Title: Protein content of cultured mouse primary cortical neurons [1-473 of 2368]

Cortical neurons were isolated from mice, grown in culture and lysed whole for label-free proteomics. The cultures were transfected with a synthetic mimic of 5'tiRNA Gly-GCC, a small RNA fragment produced when the stress-activated ribonuclease angiogenin cleaves glycine tRNA, or with a scrambled control RNA. This page pools all of those conditions to describe what the neurons contain overall.

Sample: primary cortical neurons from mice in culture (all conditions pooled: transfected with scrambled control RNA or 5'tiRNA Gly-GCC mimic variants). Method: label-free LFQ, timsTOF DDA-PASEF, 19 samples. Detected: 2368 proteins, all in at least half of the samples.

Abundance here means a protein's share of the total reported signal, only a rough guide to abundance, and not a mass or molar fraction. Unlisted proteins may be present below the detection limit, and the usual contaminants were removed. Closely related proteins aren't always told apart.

symbol	share (ppm)	seen in
Tuba1a/Tuba3a	40000	19/19
Tubb4b	34000	19/19
Actg1	27000	19/19
Tubb2a	21000	19/19
H4c1	19000	19/19
Hist1h2af/H2aj/H2ac15/…	15000	19/19
H2bc4/H2bc9/H2bc7/…	13000	19/19
Tubb5	12000	19/19
Crmp1	12000	19/19
Rps27a/Ubc/Ubb	10000	19/19
Gapdh	9100	19/19
Ywhaz	9000	19/19
Cfl1	7900	19/19
Ywhae	7900	19/19
H3c1/H3-3a/H3-5/…	7800	19/19
Eef1a1	7700	19/19
Tubb3	7600	19/19
Calm3/Calm2/Calm1/…	7400	19/19
Dpysl3	7400	19/19
Dpysl2	5900	19/19
Hspa8	5800	19/19
Basp1	5600	19/19
Ppia	5000	19/19
Hsp90ab1	4700	19/19
Yars1	4200	19/19
Gnb1	4200	19/19
Stmn2	4100	19/19
Hnrnpd	4100	19/19
Mapt	3900	19/19
Atp5f1a	3800	19/19
Stmn1	3700	19/19
Ywhag	3700	19/19
Slc25a4	3600	19/19
Marcksl1	3500	19/19
Uchl1	3500	19/19
Lmnb2	3400	19/19
Gnao1	3400	19/19
Dpysl5	3400	19/19
Gpm6a	3300	19/19
Atp1a3	3200	19/19
Vdac1	3100	19/19
H1-4	3000	19/19
Ldha	3000	19/19
Gng2	2800	19/19
Atp5f1b	2800	19/19
Arf3/Arf1	2700	19/19
Prdx2	2700	19/19
Ncam1	2700	19/19
Aldoa	2600	19/19
Tmsb10	2500	19/19
Hnrnpa2b1	2400	19/19
Atp1b1	2400	19/19
Rab6a	2400	19/19
Hsp90aa1	2400	19/19
Pebp1	2300	19/19
Tmsb4x	2300	19/19
Mdh2	2300	19/19
Gdi2	2300	19/19
Ywhab	2300	19/19
Rac1/Rac2	2200	19/19
Ywhaq	2200	19/19
Gnb2	2200	19/19
Fscn1	2200	19/19
Map1b	2200	19/19
Mdh1	2100	19/19
Dclk1	2100	19/19
Ggt7	2100	19/19
Arf5	2000	19/19
Rtn1	2000	19/19
Gdi1	2000	19/19
Ptms	2000	19/19
Slc25a3	2000	19/19
Fabp5	1900	19/19
Ptma	1900	19/19
Vamp2/Vamp3	1900	19/19
Dstn	1800	19/19
Nme1	1800	19/19
Ywhah	1800	19/19
Ppp2r1a	1800	19/19
Uba1	1800	19/19
Stxbp1	1700	19/19
Pfn2	1700	19/19
Cltc	1700	19/19
Pkm	1700	19/19
Idh1	1700	19/19
Camk2b	1600	19/19
Hspe1	1600	19/19
Hint1	1600	19/19
Ppp3ca	1600	19/19
Eef2	1600	19/19
Syp	1500	19/19
Tpi1	1500	19/19
Calr	1500	19/19
Pfn1	1500	19/19
Ckb	1500	19/19
Eno1	1500	19/19
Rps25	1500	19/19
Mif	1500	19/19
Rpsa	1400	19/19
Pcbp2	1400	19/19
Marcks	1400	19/19
Nrp1	1400	17/19
Tubb4a	1400	19/19
Hnrnpk	1400	19/19
Eif4a1	1300	19/19
Ran	1300	19/19
Rpl35	1300	19/19
Map1lc3a	1300	19/19
Cd200	1300	19/19
Rps6	1300	19/19
Hnrnpa0	1300	19/19
Vsnl1	1300	19/19
Cs	1300	19/19
Hnrnpa1	1300	19/19
Atp5po	1300	19/19
Acat1	1300	19/19
Oxct1	1300	19/19
Pdia3	1200	19/19
Rab1a	1200	19/19
Rps3a	1200	19/19
Thy1	1200	19/19
Tkt	1200	19/19
H1-3	1200	19/19
Cdc42	1200	19/19
Rplp2	1200	19/19
Mansc4	1200	19/19
Sod1	1200	19/19
Map2	1200	19/19
Rps14	1200	19/19
Hspd1	1200	19/19
Prdx1	1200	19/19
Nomo1	1100	19/19
Hnrnpl	1100	19/19
Hnrnpu	1100	19/19
Rpl13a	1100	19/19
Rab3a	1100	19/19
Rpl13	1100	19/19
Fkbp1a	1100	19/19
Dcx	1100	19/19
Hnrnpa3	1100	19/19
Rps2	1100	19/19
Atp5f1c	1100	19/19
Got2	1100	19/19
Rps18	1100	19/19
Cct6a	1100	19/19
Nme2	1100	19/19
Pgk1	1100	19/19
Vcp	1100	19/19
Rpl19	1100	19/19
Atp2b2	1100	19/19
Ly6h	1100	19/19
Cse1l	1100	19/19
Rpl18	1100	19/19
Mtco2	1100	19/19
Rps8	1100	19/19
Camk2a	1100	19/19
Slc25a5	1100	19/19
Fabp7	1000	19/19
Rpl23a	1000	19/19
Arl8a	1000	19/19
Cxadr	1000	19/19
Rtn4	1000	19/19
Prkar1a	1000	19/19
Dbn1	1000	19/19
Cox5a	1000	19/19
Atp5pd	1000	19/19
Vdac3	1000	19/19
Atp6v1b2	1000	19/19
Rpl10/Rpl10l	1000	19/19
Hmgcs1	990	19/19
Rpl6	990	19/19
Canx	990	19/19
Rps19	990	19/19
Ube2n	990	19/19
Rab11b/Rab11a	980	19/19
Cox4i1	980	19/19
H1-5	980	19/19
Acot7	980	19/19
Actr1a	970	19/19
Ybx1	970	19/19
Pafah1b1	960	19/19
Atp5me	960	19/19
Rps4x	950	19/19
Rpl27a	950	19/19
Pde2a	940	19/19
Atp5f1d	940	19/19
Ap2b1	940	19/19
Rps9	930	19/19
Psap	930	19/19
Mapre1	920	19/19
Eef1g	920	19/19
Rpl31	910	19/19
Rps3	910	19/19
Prdx5	910	19/19
Cct8	910	19/19
Atp6v1a	900	19/19
Cct7	890	19/19
Rhoa/Rhoc	890	19/19
Vdac2	890	19/19
Cct3	880	19/19
Ube2v2	880	19/19
Ndufa4	880	19/19
Rps13	880	19/19
Aco2	860	19/19
Ntm	860	19/19
Fabp3	860	19/19
Gpm6b	850	19/19
Uqcrc2	850	19/19
Rab7a	850	19/19
Txn	850	19/19
Cct4	850	19/19
Rpl7	850	19/19
Cntn1	850	19/19
Rpl17	850	19/19
Sumo2	840	19/19
Igsf10	840	17/19
Cnrip1	840	19/19
Pgam1	840	19/19
Rack1	830	19/19
Atp6v1e1	830	19/19
Tcp1	830	19/19
Rab6b	830	19/19
Gap43	830	19/19
Uqcrc1	820	19/19
Ap2a1	820	19/19
Nsf	820	19/19
Hnrnph1	810	19/19
Syt1	810	19/19
Prkar2b	810	19/19
Acat2	810	19/19
Snap25	810	19/19
Hpca	810	19/19
Macroh2a2	800	19/19
Rpl27	800	19/19
Arhgdia	800	19/19
Rps26	800	19/19
Rala	790	19/19
Rpl7a	790	19/19
Ldhb	790	19/19
Rps16	790	19/19
Rpl4	790	19/19
Hivep3	790	18/19
Gstp1/Gstp2	790	19/19
Sptan1	790	19/19
Idh3a	780	19/19
Rpl18a	780	19/19
Actr2	780	19/19
Cox6c	780	19/19
Psmb5	780	19/19
Rps27	780	19/19
Rtn3	780	19/19
Sncb	770	19/19
Hsp90b1	770	19/19
Casp3	770	19/19
Rplp0	760	19/19
Ddx5	760	19/19
Atp5pb	760	19/19
Cyrib	760	19/19
Psma3	750	19/19
Gnaq	750	19/19
Snap91	750	19/19
Ap2m1	750	19/19
Dync1h1	740	19/19
Rpl15	740	19/19
Rpl14	740	19/19
Rpl12	740	19/19
Fasn	740	19/19
Rpl23	740	19/19
Sfpq	740	19/19
Cltb	730	19/19
Bzw2	730	19/19
Pdhb	720	19/19
Sdha	720	19/19
Rpl35a	720	19/19
Hspa5	720	19/19
Hnrnpab	720	19/19
Cct2	720	19/19
Phb2	710	19/19
Ncald	710	19/19
Ina	700	19/19
Tpm3	700	19/19
Clta	700	19/19
Pgrmc1	700	19/19
Actr3	700	19/19
Rpl36	700	15/19
Psmb2	690	19/19
Rpl11	690	19/19
Psmb6	690	19/19
Npm1	690	19/19
Nefm	680	19/19
Rps7	680	19/19
Cox7a2	680	19/19
Arf4	680	19/19
Rpl22	680	19/19
Erh	670	19/19
Cox5b	670	19/19
H2az2/H2az1	670	19/19
Prkacb	660	19/19
Rpl10a	660	19/19
Psma6	660	19/19
Mapk1	660	19/19
Rps5	660	19/19
Rps28	660	19/19
Stx1b	650	19/19
Atp5pf	650	19/19
Syngr3	650	19/19
Atp1a1	650	19/19
Rps15a	640	19/19
Hk1	640	19/19
Srsf1	640	19/19
Acly	640	19/19
Rhob	640	19/19
Rpl8	630	19/19
Sptbn1	630	19/19
Hook3	630	19/19
Rps20	620	19/19
Rps12	620	19/19
Ppp2ca	620	19/19
Bdh1	610	19/19
Syn1	610	19/19
Atp5mk	610	19/19
Atp2a2	610	19/19
Dynlrb1	610	19/19
Atp6v0d1	610	19/19
Gsk3b	610	19/19
Cotl1	600	19/19
Hspa9	600	19/19
Rps21	600	19/19
Sub1	590	19/19
Cct5	590	19/19
Arpc4	590	19/19
Palm	590	19/19
Slc25a22	590	19/19
Rps23	590	19/19
Kif5c	590	19/19
Rpl36a	590	17/19
Rps11	580	19/19
Rpl3	580	19/19
Rpl34	580	19/19
Cfl2	580	19/19
Matr3	580	19/19
Pcbp1	580	19/19
Reep5	580	19/19
Cap1	570	19/19
Srsf3	570	19/19
Hspa4	570	19/19
Add2	570	19/19
Pdha1	570	19/19
Srsf2	560	19/19
Hsph1	560	19/19
Psmc1	560	19/19
Syncrip	550	19/19
Rap1b	550	19/19
Tardbp	550	19/19
Nptn	550	19/19
Ppp1cb	550	19/19
Ddx39b	550	19/19
Gpi	540	19/19
Akr1a1	540	19/19
Rab5c	540	19/19
Myl6	540	19/19
Psma1	540	19/19
Nrgn	540	19/19
Camkv	540	19/19
Hnrnpc	540	19/19
Rpl24	540	19/19
Arpc2	530	19/19
Ppp1ca	530	19/19
Vim	530	19/19
Dynll1	530	19/19
Stx1a	530	19/19
Arpc5	520	19/19
Pabpc1	520	19/19
Sv2a	520	19/19
Cadm2	520	19/19
Uqcrfs1	520	19/19
Nwd2	510	19/19
Set	510	19/19
St13	510	19/19
Psma7	510	19/19
Dpysl4	510	19/19
Atp5mf	510	13/19
Capzb	510	19/19
Mtpn	510	19/19
Sh3gl2	510	19/19
Fus	500	19/19
Arpc1a	500	19/19
Elavl4	500	19/19
Arpc3	500	19/19
Spock2	500	19/19
Ap2a2	500	19/19
Rpl28	500	19/19
Synm	500	11/19
Got1	500	19/19
Ppib	500	19/19
Park7	500	19/19
Prdx4	490	19/19
Ncl	490	19/19
Map4	490	19/19
Psma4	490	19/19
Rab5a	490	19/19
Nono	490	19/19
Klc2	490	19/19
Psmb4	490	19/19
Eif5a/Eif5a2	490	19/19
Srsf6	480	19/19
Rpl26	480	19/19
Dlat	480	19/19
Tuba4a	480	19/19
Crip2	480	19/19
Psma5	480	19/19
Flot2	480	19/19
Atp5mg	470	13/19
Gnai2	470	19/19
Rab2a	470	19/19
Srsf7	470	19/19
Rufy3	470	19/19
Scrn1	470	19/19
Sh3bgrl	460	19/19
Banf1	460	19/19
Hmgb1	460	19/19
Phb1	460	19/19
Myl12b/Myl9	460	19/19
Ppp3r1	460	19/19
Cyb5r3	460	19/19
Elavl1	460	19/19
Atp2b1	460	19/19
Coro1a	450	19/19
Dhx9	450	19/19
Myh10	450	19/19
Aars1	450	19/19
Rbmxl1	450	19/19
Capza2	450	19/19
Khdrbs1	450	19/19
Pkp4	450	17/19
Lamp1	440	19/19
Dnm1	440	19/19
Pa2g4	440	19/19
Add1	440	19/19
Cox7c	440	19/19
Lrrc59	440	19/19
Slc25a12	440	19/19
Tmem35a	440	18/19
Cmpk1	440	19/19
Gprin1	440	19/19
Septin7	440	19/19
Kpnb1	440	19/19
Taldo1	440	19/19
Hnrnpm	430	19/19
Gpd1l	430	19/19
Akr1b1	430	19/19
Cox6b1	430	19/19
Hras	430	19/19
Rpl9	430	19/19
Rpl5	430	19/19
Rps10	430	19/19
Elob	430	19/19
Ahcy	420	19/19
Vps35	420	19/19
Syn2	420	19/19
Nap1l4	420	19/19
Slc25a1	420	19/19
Eef1b	420	19/19
Rab10	420	19/19
Cycs	420	19/19
Atp6v1g1	420	19/19
Stip1	410	19/19
Pak2	410	19/19
Psmb7	410	19/19
Ank2	410	19/19
Ppa1	410	19/19
Map6	410	19/19
Atp6v0a1	410	19/19

Tubulins and cytoplasmic actin lead the list, followed by histones and proteins typical of growing, immature neurons: the dihydropyrimidinase-related (CRMP) family, stathmin-2, BASP1, tau and tubulin beta-3. Neuronal membrane proteins such as the alpha-3 subunit of the sodium/potassium ATPase and M6a, along with the neural adhesion molecule NCAM1, also rank high, consistent with a culture made up mainly of neurons. Values are each protein's share of the total protein signal, not absolute amounts. Because transfected cultures of several kinds are pooled, the levels are an average across conditions, and the samples come from five independent culture experiments.